tRNA (32-2'-O)-methyltransferase regulator THADA (Thada), Rattus norvegicus

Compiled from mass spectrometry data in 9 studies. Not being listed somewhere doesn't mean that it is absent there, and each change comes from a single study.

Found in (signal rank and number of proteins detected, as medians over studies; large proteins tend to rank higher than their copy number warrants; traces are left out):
INS-1E cells | rank 1100 of 10000 (1 study)
RCS cells | rank 1200 of 3400 (1 study)
left atrium | rank 2300 of 5600 (1 study)
left ventricle | rank 2300 of 5400 (1 study)
right atrium | rank 2600 of 5700 (1 study)
astrocytes | rank 2300 of 3700 (1 study)
cardiomyocytes | rank 2900 of 4200 (2 studies, 2000 to 3700)
heart primordium | rank 3800 of 7200 (1 study)
primitive heart tube | rank 4500 of 7100 (1 study)
frontal cortex | rank 4600 of 6700 (1 study)

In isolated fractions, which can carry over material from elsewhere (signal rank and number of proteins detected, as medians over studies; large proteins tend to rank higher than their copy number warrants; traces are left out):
INS-1E cells, cytoplasm | rank 580 of 6800 (1 study)

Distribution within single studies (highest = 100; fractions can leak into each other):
left atrium 100, left ventricle 67, right atrium 55
fractions of INS-1E cells: cytoplasm 100, whole 35

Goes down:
7-day myotubes vs undifferentiated myoblasts [membrane-enriched fraction of rat L6 myoblast cell line differentiated into myotubes]: 1.5x (n=3)
Torin1 vs untreated, wild type [rat RCS chondrosarcoma cells]: 1.7x (n=4)

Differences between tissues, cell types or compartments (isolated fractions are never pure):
cytoplasm vs total lysate [Rattus norvegicus INS-1E cells]: 2.2x higher (n=3)
nucleus vs total lysate [Rattus norvegicus INS-1E cells]: quantified only in total (n=3)
right atrium vs right ventricle [heart tissue of rats]: quantified only in right atrium (n=3)